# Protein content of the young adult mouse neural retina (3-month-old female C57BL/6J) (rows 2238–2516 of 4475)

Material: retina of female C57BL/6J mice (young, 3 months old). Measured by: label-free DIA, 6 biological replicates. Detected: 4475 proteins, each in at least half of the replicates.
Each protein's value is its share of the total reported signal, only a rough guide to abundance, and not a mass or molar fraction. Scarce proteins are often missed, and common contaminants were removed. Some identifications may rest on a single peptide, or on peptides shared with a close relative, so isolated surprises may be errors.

2238. Cdc73 Parafibromin [Q8JZM7]	35 ppm
2239. Glmn Glomulin [Q8BZM1]	35 ppm
2240. Ankrd33b Ankyrin repeat domain-containing protein 33B [Q3U0L2]	35 ppm
2241. Pygl Glycogen phosphorylase, liver form [Q9ET01]	35 ppm
2242. Xpo7 Exportin-7 [Q9EPK7]	35 ppm
2243. Eml3 Echinoderm microtubule-associated protein-like 3 [Q8VC03]	35 ppm
2244. Lbh Protein LBH [Q9CX60]	35 ppm
2245. Ptprs Receptor-type tyrosine-protein phosphatase S [B0V2N1]	35 ppm
2246. Nucb2 Nucleobindin-2 [P81117]	35 ppm
2247. Acbd3 Golgi resident protein GCP60 [Q8BMP6]	35 ppm
2248. Nop16 Nucleolar protein 16 [Q9CPT5]	35 ppm
2249. Pmm2 Phosphomannomutase 2 [Q9Z2M7]	35 ppm
2250. Ubl4a Ubiquitin-like protein 4A [P21126]	35 ppm
2251. Dhcr7 7-dehydrocholesterol reductase [O88455]	35 ppm
2252. Gstm2 Glutathione S-transferase Mu 2 [P15626]	35 ppm
2253. Ago1 Protein argonaute-1 [Q8CJG1]	35 ppm
2254. Nme3 Nucleoside diphosphate kinase 3 [Q9WV85]	35 ppm
2255. Mapk9 Mitogen-activated protein kinase 9 [Q9WTU6]	35 ppm
2256. Tmem43 Transmembrane protein 43 [Q9DBS1]	35 ppm
2257. Sdhd Succinate dehydrogenase [ubiquinone] cytochrome b small subunit, mitochondrial [Q9CXV1]	35 ppm
2258. Mtnd4 NADH-ubiquinone oxidoreductase chain 4 [P03911]	34 ppm
2259. Ca8 Carbonic anhydrase-related protein [P28651]	34 ppm
2260. Gatad2a Transcriptional repressor p66 alpha [Q8CHY6]	34 ppm
2261. Cpne3 Copine-3 [Q8BT60]	34 ppm
2262. Dpm3 Dolichol-phosphate mannosyltransferase subunit 3 [Q9D1Q4]	34 ppm
2263. Fth1 Ferritin heavy chain [P09528]	34 ppm
2264. Dis3 Exosome complex exonuclease RRP44 [Q9CSH3]	34 ppm
2265. Dhrs1 Dehydrogenase/reductase SDR family member 1 [Q99L04]	34 ppm
2266. Usp11 Ubiquitin carboxyl-terminal hydrolase 11 [Q99K46]	34 ppm
2267. Diablo Diablo IAP-binding mitochondrial protein [Q9JIQ3]	34 ppm
2268. Jagn1 Protein jagunal homolog 1 [Q5XKN4]	34 ppm
2269. Gsta3 Glutathione S-transferase A3 [P30115]	34 ppm
2270. Slc25a35 Solute carrier family 25 member 35 [Q5SWT3]	34 ppm
2271. Iqsec1 IQ motif and Sec7 domain 1 [A0A1D5RM83]	34 ppm
2272. Cnp 2',3'-cyclic-nucleotide 3'-phosphodiesterase [P16330]	34 ppm
2273. Pitpnb Phosphatidylinositol transfer protein beta isoform [Q8JZZ5]	34 ppm
2274. Coro1b Coronin-1B [Q9WUM3]	34 ppm
2275. Kifbp KIF-binding protein [Q6ZPU9]	34 ppm
2276. Ttc9 Tetratricopeptide repeat protein 9A [Q3V038]	34 ppm
2277. Cntfr Ciliary neurotrophic factor receptor subunit alpha [O88507]	34 ppm
2278. Cpe Carboxypeptidase E [Q00493]	34 ppm
2279. Bcl7a B-cell CLL/lymphoma 7 protein family member A [Q9CXE2]	34 ppm
2280. Dhrs7 Dehydrogenase/reductase SDR family member 7 [Q9CXR1]	34 ppm
2281. Fundc1 FUN14 domain-containing protein 1 [Q9DB70]	34 ppm
2282. Pgm2 Phosphopentomutase [Q7TSV4]	34 ppm
2283. Pgm3 Phosphoacetylglucosamine mutase [Q9CYR6]	34 ppm
2284. Tst Thiosulfate sulfurtransferase [P52196]	34 ppm
2285. Atl1 Atlastin-1 [Q8BH66]	34 ppm
2286. Rbm4b RNA-binding protein 4B [Q8VE92]	34 ppm
2287. Ndufb2 NADH dehydrogenase [ubiquinone] 1 beta subcomplex subunit 2, mitochondrial [Q9CPU2]	34 ppm
2288. Pacsin3 Protein kinase C and casein kinase II substrate protein 3 [Q99JB8]	34 ppm
2289. Ubxn4 UBX domain-containing protein 4 [Q8VCH8]	34 ppm
2290. Zdhhc17 Palmitoyltransferase ZDHHC17 [Q80TN5]	34 ppm
2291. Itsn1 Intersectin 1 (SH3 domain protein 1A) [E9Q0N0]	34 ppm
2292. Kcnj10 ATP-sensitive inward rectifier potassium channel 10 [Q9JM63]	34 ppm
2293. Coa3 Cytochrome c oxidase assembly factor 3 homolog, mitochondrial [Q9D2R6]	34 ppm
2294. Dnaja4 DnaJ homolog subfamily A member 4 [Q9JMC3]	34 ppm
2295. Ero1a ERO1-like protein alpha [Q8R180]	34 ppm
2296. Atox1 Copper transport protein ATOX1 [O08997]	33 ppm
2297. Strn3 Striatin-3 [Q9ERG2]	33 ppm
2298. Nipsnap3b Protein NipSnap homolog 3B [Q9CQE1]	33 ppm
2299. Ncoa5 Nuclear receptor coactivator 5 [Q91W39]	33 ppm
2300. Eipr1 EARP and GARP complex-interacting protein 1 [Q8K0G5]	33 ppm
2301. Pfdn6 Prefoldin subunit 6 [Q03958]	33 ppm
2302. Drg1 Developmentally-regulated GTP-binding protein 1 [P32233]	33 ppm
2303. Patz1 POZ (BTB) and AT hook-containing zinc finger 1 [Q5NBY9]	33 ppm
2304. Sf3a2 Splicing factor 3a, subunit 2 [G3UVU2]	33 ppm
2305. Brd2 Bromodomain-containing protein 2 [Q7JJ13]	33 ppm
2306. Gng13 Guanine nucleotide-binding protein G(I)/G(S)/G(O) subunit gamma-13 [Q9JMF3]	33 ppm
2307. Rragc Ras-related GTP-binding protein C [Q99K70]	33 ppm
2308. Uprt Uracil phosphoribosyltransferase homolog [B1AVZ0]	33 ppm
2309. Vps53 Vacuolar protein sorting-associated protein 53 homolog [Q8CCB4]	33 ppm
2310. Celf1 CUGBP Elav-like family member 1 [P28659]	33 ppm
2311. Eif2b3 Translation initiation factor eIF2B subunit gamma [B1AUN2]	33 ppm
2312. Cul4a Cullin-4A [Q3TCH7]	33 ppm
2313. Klhl36 Kelch-like protein 36 [Q8R124]	33 ppm
2314. Ube2z Ubiquitin-conjugating enzyme E2 Z [Q3UE37]	33 ppm
2315. Serpinb6 Serpin B6 [Q60854]	33 ppm
2316. Endog Endonuclease G, mitochondrial [O08600]	33 ppm
2317. Vps37c Vacuolar protein sorting-associated protein 37C [Q8R105]	33 ppm
2318. Dennd5a DENN domain-containing protein 5A [Q6PAL8]	33 ppm
2319. Arxes1/Arxes2 Adipocyte-related X-chromosome expressed sequence 1 [C0HK79]	33 ppm
2320. Ndufaf3 NADH dehydrogenase [ubiquinone] 1 alpha subcomplex assembly factor 3 [Q9JKL4]	33 ppm
2321. Trappc1 Trafficking protein particle complex subunit 1 [Q5NCF2]	33 ppm
2322. Dtd2 D-aminoacyl-tRNA deacylase 2 [Q8BHA3]	33 ppm
2323. Efnb1 Ephrin-B1 [P52795]	33 ppm
2324. Pih1d1 PIH1 domain-containing protein 1 [Q9CQJ2]	33 ppm
2325. Cryl1 Lambda-crystallin homolog [Q99KP3]	33 ppm
2326. Dnaja3 DnaJ homolog subfamily A member 3, mitochondrial [Q99M87]	33 ppm
2327. Gabpa GA-binding protein alpha chain [Q00422]	33 ppm
2328. Inpp4a phosphatidylinositol-3,4-bisphosphate 4-phosphatase [D3YUL8]	33 ppm
2329. Wfs1 Wolframin [P56695]	33 ppm
2330. Hycc2 Hyccin 2 [Q8C729]	33 ppm
2331. Pck2 Phosphoenolpyruvate carboxykinase [GTP], mitochondrial [Q8BH04]	33 ppm
2332. Ggt7 Glutathione hydrolase 7 [Q99JP7]	33 ppm
2333. Ndufaf2 NADH dehydrogenase [ubiquinone] 1 alpha subcomplex assembly factor 2 [Q59J78]	33 ppm
2334. Usp12 Ubiquitin carboxyl-terminal hydrolase 12 [Q9D9M2]	32 ppm
2335. Pfdn5 Prefoldin subunit 5 [Q9WU28]	32 ppm
2336. Ephb2 Ephrin type-B receptor 2 [P54763]	32 ppm
2337. Rad21 Double-strand-break repair protein rad21 homolog [Q61550]	32 ppm
2338. Ubl5 Ubiquitin-like protein 5 [Q9EPV8]	32 ppm
2339. Ppih Peptidyl-prolyl cis-trans isomerase H [Q9D868]	32 ppm
2340. Sntb2 Beta-2-syntrophin [Q61235]	32 ppm
2341. Elavl4 ELAV-like protein 4 [Q61701]	32 ppm
2342. Yif1b Protein YIF1B [Q9CX30]	32 ppm
2343. Cd2bp2 CD2 antigen cytoplasmic tail-binding protein 2 [Q9CWK3]	32 ppm
2344. Acsf2 Medium-chain acyl-CoA ligase ACSF2, mitochondrial [Q8VCW8]	32 ppm
2345. Smarca2 SWI/SNF-related matrix-associated actin-dependent regulator of chromatin subfamily A member 2 [Q6DIC0]	32 ppm
2346. Eif3g Eukaryotic translation initiation factor 3 subunit G [Q9Z1D1]	32 ppm
2347. Abhd16a Phosphatidylserine lipase ABHD16A [Q9Z1Q2]	32 ppm
2348. Lnpk Endoplasmic reticulum junction formation protein lunapark [Q7TQ95]	32 ppm
2349. Sugp2 SURP and G-patch domain-containing protein 2 [Q8CH09]	32 ppm
2350. Tjp1 Tight junction protein 1 [B9EHJ3]	32 ppm
2351. Sdr39u1 Epimerase family protein SDR39U1 [Q5M8N4]	32 ppm
2352. Arvcf Splicing regulator ARVCF [P98203]	32 ppm
2353. Gabarapl2 Gamma-aminobutyric acid receptor-associated protein-like 2 [P60521]	32 ppm
2354. Pcyox1l Prenylcysteine oxidase 1-like [Q8C7K6]	32 ppm
2355. Pde1b Dual specificity calcium/calmodulin-dependent 3',5'-cyclic nucleotide phosphodiesterase 1B [Q01065]	32 ppm
2356. Ddi2 Protein DDI1 homolog 2 [A2ADY9]	32 ppm
2357. Tigar Fructose-2,6-bisphosphatase TIGAR [Q8BZA9]	32 ppm
2358. Ppfia2 Liprin-alpha-2 [B8QI34]	32 ppm
2359. Serpina1c Alpha-1-antitrypsin 1-3 [Q00896]	32 ppm
2360. Ndrg4 Protein NDRG4 [Q8BTG7]	32 ppm
2361. Mef2d Myocyte-specific enhancer factor 2D [Q63943]	32 ppm
2362. Ppp1r8 Nuclear inhibitor of protein phosphatase 1 [Q8R3G1]	32 ppm
2363. Cnot1 CCR4-NOT transcription complex subunit 1 [Q6ZQ08]	32 ppm
2364. Them4 Acyl-coenzyme A thioesterase THEM4 [Q3UUI3]	32 ppm
2365. Nudcd1 NudC domain-containing protein 1 [Q6PIP5]	32 ppm
2366. Gabrg2 Gamma-aminobutyric acid receptor subunit gamma-2 [P22723]	32 ppm
2367. Tm9sf3 Transmembrane 9 superfamily member 3 [Q9ET30]	32 ppm
2368. Adissp Adipose-secreted signaling protein [Q9D1K7]	32 ppm
2369. Rbm17 Splicing factor 45 [Q8JZX4]	31 ppm
2370. Cmtr1 Cap-specific mRNA (nucleoside-2'-O-)-methyltransferase 1 [Q9DBC3]	31 ppm
2371. Mtcl3 Microtubule cross-linking factor 3 [Q6NZL0]	31 ppm
2372. Yy1 Transcriptional repressor protein YY1 [Q00899]	31 ppm
2373. Ptpn2 Tyrosine-protein phosphatase non-receptor type 2 [Q06180]	31 ppm
2374. S2bpcox16 Cytochrome c oxidase assembly protein COX16 homolog, mitochondrial [E9PVN6]	31 ppm
2375. Dync1i1 Cytoplasmic dynein 1 intermediate chain 1 [O88485]	31 ppm
2376. Vsx2 Visual system homeobox 2 [Q61412]	31 ppm
2377. Csde1 Cold shock domain-containing protein E1 [Q91W50]	31 ppm
2378. Tpp2 Tripeptidyl-peptidase 2 [Q64514]	31 ppm
2379. Pcyt2 Ethanolamine-phosphate cytidylyltransferase [Q922E4]	31 ppm
2380. Naa25 N-alpha-acetyltransferase 25, NatB auxiliary subunit [Q8BWZ3]	31 ppm
2381. Sec23ip Sec23 interacting protein [G3X928]	31 ppm
2382. Cstf2 Cleavage stimulation factor subunit 2 [Q8BIQ5]	31 ppm
2383. Pld3 5'-3' exonuclease PLD3 [O35405]	31 ppm
2384. Arpp19 cAMP-regulated phosphoprotein 19 [P56212]	31 ppm
2385. Faah Fatty-acid amide hydrolase 1 [O08914]	31 ppm
2386. Sec62 Translocation protein SEC62 [Q8BU14]	31 ppm
2387. Kcnj14 ATP-sensitive inward rectifier potassium channel 14 [Q8JZN3]	31 ppm
2388. Wdr12 Ribosome biogenesis protein WDR12 [Q9JJA4]	31 ppm
2389. Iqgap2 Ras GTPase-activating-like protein IQGAP2 [Q3UQ44]	31 ppm
2390. Scai Protein SCAI [Q8C8N2]	31 ppm
2391. Ahcyl2 S-adenosylhomocysteine hydrolase-like 2 [F8WGT1]	31 ppm
2392. Terf2 Telomeric repeat-binding factor 2 [O35144]	31 ppm
2393. Slc24a4 Sodium/potassium/calcium exchanger 4 [Q8CGQ8]	31 ppm
2394. Nedd4l HECT-type E3 ubiquitin transferase [A0A494B953]	31 ppm
2395. Prepl Prolyl endopeptidase-like [Q8C167]	31 ppm
2396. Ado 2-aminoethanethiol (cysteamine) dioxygenase [A0AA74KTB8]	31 ppm
2397. Syne1 Nesprin-1 [Q6ZWR6]	31 ppm
2398. Slc44a2 Choline transporter-like protein 2 [Q8BY89]	31 ppm
2399. Rbbp5 Retinoblastoma-binding protein 5 [Q8BX09]	31 ppm
2400. Bud31 Protein BUD31 homolog [Q6PGH1]	31 ppm
2401. Znf326 DBIRD complex subunit ZNF326 [O88291]	31 ppm
2402. Ap3s2 AP-3 complex subunit sigma-2 [Q8BSZ2]	31 ppm
2403. Denr Density-regulated protein [Q9CQJ6]	30 ppm
2404. Otud6b Deubiquitinase OTUD6B [Q8K2H2]	30 ppm
2405. Crip2 Cysteine-rich protein 2 [Q9DCT8]	30 ppm
2406. Cul4b Cullin-4B [A2A432]	30 ppm
2407. Vti1b Vesicle transport through interaction with t-SNAREs homolog 1B [O88384]	30 ppm
2408. Mcts1 Malignant T-cell-amplified sequence 1 [Q9DB27]	30 ppm
2409. Psd3 Pleckstrin and Sec7 domain containing 3 [E9PUC5]	30 ppm
2410. Pmm1 Phosphomannomutase 1 [O35621]	30 ppm
2411. Dcun1d2 DCN1-like protein 2 [Q8BZJ7]	30 ppm
2412. Pank4 4'-phosphopantetheine phosphatase [Q80YV4]	30 ppm
2413. Avl9 Late secretory pathway protein AVL9 homolog [Q80U56]	30 ppm
2414. Coasy Bifunctional coenzyme A synthase [Q9DBL7]	30 ppm
2415. Lcmt1 Leucine carboxyl methyltransferase 1 [A0A0U1RNF2]	30 ppm
2416. Pkig cAMP-dependent protein kinase inhibitor gamma [O70139]	30 ppm
2417. Msh2 DNA mismatch repair protein Msh2 [P43247]	30 ppm
2418. Mmab Corrinoid adenosyltransferase MMAB [Q9D273]	30 ppm
2419. Abcd3 ATP-binding cassette sub-family D member 3 [P55096]	30 ppm
2420. Dpf1 Zinc finger protein neuro-d4 [Q9QX66]	30 ppm
2421. Slc27a4 Long-chain fatty acid transport protein 4 [Q91VE0]	30 ppm
2422. Rbm10 RNA-binding protein 10 [Q99KG3]	30 ppm
2423. Nudcd3 NudC domain-containing protein 3 [Q8R1N4]	30 ppm
2424. Slc25a33 Solute carrier family 25 member 33 [Q3TZX3]	30 ppm
2425. Cyria CYFIP-related Rac1 interactor A [Q8BHZ0]	30 ppm
2426. Hook3 Protein Hook homolog 3 [Q8BUK6]	30 ppm
2427. Polr2a DNA-directed RNA polymerase II subunit RPB1 [P08775]	30 ppm
2428. Serpina3k Serine (or cysteine) peptidase inhibitor, clade A, member 3K [A0A0R4J0I1]	30 ppm
2429. Tm9sf2 Transmembrane 9 superfamily member 2 [P58021]	30 ppm
2430. Ric8a Chaperone Ric-8A [Q3TIR3]	30 ppm
2431. Larp7 La-related protein 7 [Q05CL8]	30 ppm
2432. Abce1 ATP-binding cassette sub-family E member 1 [P61222]	30 ppm
2433. Ccdc47 PAT complex subunit CCDC47 [Q9D024]	30 ppm
2434. Nup98 Nuclear pore complex protein Nup98-Nup96 [Q6PFD9]	30 ppm
2435. Slc4a3 Anion exchange protein 3 [P16283]	30 ppm
2436. Eif4g1 Eukaryotic translation initiation factor 4 gamma 1 [Q6NZJ6]	30 ppm
2437. Adss2 Adenylosuccinate synthetase isozyme 2 [P46664]	29 ppm
2438. Myo18a Unconventional myosin-XVIIIa [Q9JMH9]	29 ppm
2439. Nelfe Negative elongation factor E [P19426]	29 ppm
2440. Rprd1a Regulation of nuclear pre-mRNA domain-containing protein 1A [Q8VDS4]	29 ppm
2441. Ttc7b Tetratricopeptide repeat protein 7B [E9Q6P5]	29 ppm
2442. Gripap1 GRIP1 associated protein 1 [A2AEW8]	29 ppm
2443. Wdr48 WD repeat-containing protein 48 [Q8BH57]	29 ppm
2444. Slc1a7 Excitatory amino acid transporter 5 [Q8JZR4]	29 ppm
2445. Pdzd11 PDZ domain-containing protein 11 [Q9CZG9]	29 ppm
2446. Naprt Nicotinate phosphoribosyltransferase [Q8CC86]	29 ppm
2447. Eml1 Echinoderm microtubule-associated protein-like 1 [Q05BC3]	29 ppm
2448. Niban2 Protein Niban 2 [Q8R1F1]	29 ppm
2449. Lrp1 Prolow-density lipoprotein receptor-related protein 1 [Q91ZX7]	29 ppm
2450. Sbds Ribosome maturation protein SBDS [P70122]	29 ppm
2451. Stxbp3 Syntaxin-binding protein 3 [Q60770]	29 ppm
2452. Pawr PRKC apoptosis WT1 regulator protein [Q925B0]	29 ppm
2453. Pak3 Serine/threonine-protein kinase PAK 3 [Q61036]	29 ppm
2454. Wdr47 WD repeat-containing protein 47 [Q8CGF6]	29 ppm
2455. Rab24 Ras-related protein Rab-24 [P35290]	29 ppm
2456. Wrnip1 ATPase WRNIP1 [Q91XU0]	29 ppm
2457. Dffa DNA fragmentation factor subunit alpha [O54786]	29 ppm
2458. Iqgap1 Ras GTPase-activating-like protein IQGAP1 [Q9JKF1]	29 ppm
2459. Wdr54 WD repeat-containing protein 54 [Q9R0D8]	29 ppm
2460. Relch RAB11 binding and LisH domain, coiled-coil and HEAT repeat containing [E9QM90]	29 ppm
2461. Mecr Enoyl-[acyl-carrier-protein] reductase, mitochondrial [Q9DCS3]	29 ppm
2462. Rapgef2 Rap guanine nucleotide exchange factor 2 [A0A0A6YWG7]	29 ppm
2463. Prcd Photoreceptor disk component PRCD [Q00LT2]	29 ppm
2464. Snx6 Sorting nexin-6 [Q6P8X1]	29 ppm
2465. Ap1s2 AP-1 complex subunit sigma-2 [Q9DB50]	29 ppm
2466. Wdr17 WD repeat domain 17 [E9Q271]	29 ppm
2467. Mob4 MOB-like protein phocein [Q6PEB6]	28 ppm
2468. Pls1 Plastin-1 [Q3V0K9]	28 ppm
2469. Ubr4 E3 ubiquitin-protein ligase UBR4 [A2AN08]	28 ppm
2470. Wdr13 WD repeat-containing protein 13 [Q91V09]	28 ppm
2471. Dtna Dystrobrevin alpha [Q9D2N4]	28 ppm
2472. Rorb Nuclear receptor ROR-beta [Q8R1B8]	28 ppm
2473. Sar1b Small COPII coat GTPase SAR1B [Q9CQC9]	28 ppm
2474. Nolc1 Nucleolar and coiled-body phosphoprotein 1 [E9Q5C9]	28 ppm
2475. Timm23 Translocase of inner mitochondrial membrane 23 [Q9CXU4]	28 ppm
2476. Sec13 Protein SEC13 homolog [Q9D1M0]	28 ppm
2477. Zc3h15 Zinc finger CCCH domain-containing protein 15 [Q3TIV5]	28 ppm
2478. Ppp2r2d Serine/threonine-protein phosphatase 2A 55 kDa regulatory subunit B delta isoform [Q925E7]	28 ppm
2479. Exosc6 Exosome complex component MTR3 [Q8BTW3]	28 ppm
2480. Arhgap26 Rho GTPase-activating protein 26 [Q6ZQ82]	28 ppm
2481. Rwdd1 RWD domain-containing protein 1 [Q9CQK7]	28 ppm
2482. Mpp1 55 kDa erythrocyte membrane protein [P70290]	28 ppm
2483. Brox BRO1 domain-containing protein BROX [Q8K2Q7]	28 ppm
2484. Tubg1 Tubulin gamma-1 chain [P83887]	28 ppm
2485. Tom1 Target of Myb1 membrane trafficking protein [O88746]	28 ppm
2486. Mycbp c-Myc-binding protein [Q9EQS3]	28 ppm
2487. Uba5 Ubiquitin-like modifier-activating enzyme 5 [Q8VE47]	28 ppm
2488. Scfd1 Sec1 family domain-containing protein 1 [Q8BRF7]	28 ppm
2489. Stag2 Cohesin subunit SA-2 [O35638]	28 ppm
2490. Gng7 Guanine nucleotide-binding protein G(I)/G(S)/G(O) subunit gamma-7 [Q61016]	28 ppm
2491. Celf4 CUGBP Elav-like family member 4 [Q7TSY6]	28 ppm
2492. Dtymk Thymidylate kinase [P97930]	28 ppm
2493. Trap1 Heat shock protein 75 kDa, mitochondrial [Q9CQN1]	28 ppm
2494. Tpm4 Tropomyosin alpha-4 chain [Q6IRU2]	28 ppm
2495. Trappc4 Trafficking protein particle complex subunit 4 [Q9ES56]	28 ppm
2496. Ngfr Tumor necrosis factor receptor superfamily member 16 [Q9Z0W1]	28 ppm
2497. Apip Methylthioribulose-1-phosphate dehydratase [Q9WVQ5]	28 ppm
2498. Nudt5 ADP-sugar pyrophosphatase [Q9JKX6]	28 ppm
2499. Nup62 Nuclear pore glycoprotein p62 [Q63850]	28 ppm
2500. Cct6b T-complex protein 1 subunit zeta-2 [Q61390]	28 ppm
2501. Cav1 Caveolin-1 [P49817]	28 ppm
2502. Ube2h Ubiquitin-conjugating enzyme E2 H [P62257]	28 ppm
2503. Tm9sf4 Transmembrane 9 superfamily member 4 [Q8BH24]	28 ppm
2504. Pmel Melanocyte protein PMEL [Q60696]	28 ppm
2505. Spag9 C-Jun-amino-terminal kinase-interacting protein 4 [Q58A65]	28 ppm
2506. Vac14 Protein VAC14 homolog [Q80WQ2]	28 ppm
2507. Tkfc Triokinase/FMN cyclase [Q8VC30]	28 ppm
2508. Cox4i2 Cytochrome c oxidase subunit 4 isoform 2, mitochondrial [Q91W29]	28 ppm
2509. Eif2b2 Translation initiation factor eIF2B subunit beta [Q99LD9]	28 ppm
2510. Trappc6b Trafficking protein particle complex subunit 6B [Q9D289]	27 ppm
2511. Isyna1 Inositol-3-phosphate synthase 1 [Q9JHU9]	27 ppm
2512. Sart1 U4/U6.U5 tri-snRNP-associated protein 1 [Q9Z315]	27 ppm
2513. Mindy2 Ubiquitin carboxyl-terminal hydrolase MINDY-2 [Q6PDI6]	27 ppm
2514. Slc25a25 Mitochondrial adenyl nucleotide antiporter SLC25A25 [A2ASZ8]	27 ppm
2515. Dynlt1 Dynein light chain Tctex-type 1 [P51807]	27 ppm
2516. Eef1e1 Eukaryotic translation elongation factor 1 epsilon-1 [Q9D1M4]	27 ppm